Gallus gallus SNRNP200 Activating signal cointegrator 1 complex subunit 3

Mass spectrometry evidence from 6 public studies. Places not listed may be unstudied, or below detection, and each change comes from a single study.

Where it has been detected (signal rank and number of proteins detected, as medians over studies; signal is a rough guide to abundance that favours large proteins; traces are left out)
  DT40 cells	#180 of 5100 (2 studies, 140 to 210)
  embryonic fibroblasts	#290 of 2300 (1 study)
  bursa of Fabricius (Gallus gallus with Reticuloendotheliosis virus)	#960 of 5600 (1 study)
  brain	#1200 of 6300 (1 study)
  liver	#1600 of 5300 (1 study)

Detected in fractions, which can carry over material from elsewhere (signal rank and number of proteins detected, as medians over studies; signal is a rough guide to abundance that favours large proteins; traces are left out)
  DT40 cells, chromatin	#200 of 4200 (1 study)